## Clec14a, C-type lectin domain family 14 member A, Mus musculus

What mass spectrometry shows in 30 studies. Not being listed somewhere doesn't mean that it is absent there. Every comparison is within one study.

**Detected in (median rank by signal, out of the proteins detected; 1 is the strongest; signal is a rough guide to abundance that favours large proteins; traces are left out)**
  lung; rank 1500 of 5000 (17 studies, middle half 1400 to 1900)
  urine; rank 1200 of 2000 (1 study)
  liver endothelial cells; rank 2000 of 4100 (1 study)
  lung tumor; rank 2600 of 5500 (1 study)
  thoracic aorta; rank 3300 of 7900 (1 study)
  liver sinusoidal endothelial cells; rank 3600 of 6500 (1 study)
  kidney glomerulus; rank 4400 of 8800 (1 study)
  kidney; rank 4100 of 5900 (2 studies, 4000 to 4200)
  brown adipose tissue; rank 5200 of 7900 (1 study)

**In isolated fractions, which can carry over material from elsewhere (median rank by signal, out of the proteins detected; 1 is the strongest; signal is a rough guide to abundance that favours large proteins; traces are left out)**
  lung, nuclear extract; rank 2200 of 7400 (1 study)

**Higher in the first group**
  Compound 27 Elovl1 inhibitor (7 days) vs vehicle, in membrane fraction of bone marrow cells from INR leukemic mice co-cultured with bone marrow endothelial cells: 2.3× (n=3)
  high-fat diet vs normal chow diet, in liver of mice: 1.9× (n=8)

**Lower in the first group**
  bleomycin-induced fibrosis at day 28 vs healthy day 0, in lung tissue of mice: 1.8× (n=4)
  bleomycin vs saline, in Vcan heterozygous mice, in lung tissue of mice: 3.5× (n=3)
  bleomycin (21 days) vs PBS, in wild type, in lung of adult C57BL/6J mice: 1.5× (n=3)

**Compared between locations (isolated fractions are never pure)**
  lung vs kidney, in Mus musculus: quantified only in lung (n=3)
  lung vs liver, ZT7, in Mus musculus nuclear extract: quantified only in Lung ZT7 (n=3)